FAMA-TurboID versus nuclear TurboID proximity labelling in Arabidopsis thaliana seedlings after 3 h of biotin

FAMA is a basic helix-loop-helix transcription factor that drives the final differentiation of guard cells. It is expressed only in young guard cells in the epidermis of developing aerial organs. Five-day-old seedlings expressing FAMA fused to the biotin ligase TurboID were compared with seedlings expressing a nuclear-targeted TurboID from the same FAMA promoter, both bathed in biotin for 3 hours. Biotinylated proteins were then captured on streptavidin beads, so proteins enriched with the fusion are candidates for lying close to FAMA itself rather than simply sharing the nucleus.

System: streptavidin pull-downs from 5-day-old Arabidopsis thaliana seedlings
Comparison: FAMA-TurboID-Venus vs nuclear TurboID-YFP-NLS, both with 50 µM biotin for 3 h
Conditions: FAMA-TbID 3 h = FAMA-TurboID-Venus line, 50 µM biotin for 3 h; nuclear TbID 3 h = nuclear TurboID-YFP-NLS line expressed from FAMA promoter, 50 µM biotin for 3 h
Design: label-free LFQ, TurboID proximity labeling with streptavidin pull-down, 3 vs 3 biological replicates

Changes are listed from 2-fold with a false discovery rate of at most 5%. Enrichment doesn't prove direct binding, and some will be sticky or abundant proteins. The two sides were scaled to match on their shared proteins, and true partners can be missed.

Of 2258 proteins tested, 10 were enriched.

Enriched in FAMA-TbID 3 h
{"gene": "FAMA", "accession": "Q56YJ8", "protein": "Transcription factor FAMA", "factor": "100-fold"}
{"gene": "P23-1", "accession": "Q8L7U4", "protein": "Co-chaperone protein p23-1", "factor": "42-fold"}
{"gene": "HSP70-2/HSP70-18", "accession": "P22954", "protein": "Heat shock 70 kDa protein 2", "factor": "11-fold"}
{"gene": "BHLH3", "accession": "O23487", "protein": "Transcription factor bHLH3", "factor": "4.6-fold"}
{"gene": "FKBP62", "accession": "Q38931", "protein": "Peptidyl-prolyl cis-trans isomerase FKBP62", "factor": "4.4-fold"}
{"gene": "UGE3", "accession": "Q8LDN8", "protein": "Bifunctional UDP-glucose 4-epimerase and UDP-xylose 4-epimerase 3", "factor": "3.6-fold"}
{"gene": "LUG", "accession": "Q9FUY2", "protein": "Transcriptional corepressor LEUNIG", "factor": "3.3-fold"}
{"gene": "BIM1", "accession": "Q9LEZ3", "protein": "Transcription factor BIM1", "factor": "2.9-fold"}
{"gene": "FREE1", "accession": "Q9ASS2", "protein": "Protein FREE1", "factor": "2.6-fold"}

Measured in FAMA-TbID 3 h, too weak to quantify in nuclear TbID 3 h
{"symbol": "At1g12200", "accession": "Q9FWW9", "description": "Flavin-containing monooxygenase FMO GS-OX-like 2", "replicates_detected": "3/3"}

FAMA itself ranks first because the bait biotinylates itself. Heat shock protein 70, the co-chaperone p23 and the immunophilin FKBP62 likely reflect folding of the fusion protein. The bHLH factors bHLH3 and BIM1 and the corepressor LEUNIG fit FAMA's known dimerisation with other bHLH proteins and its repressor role.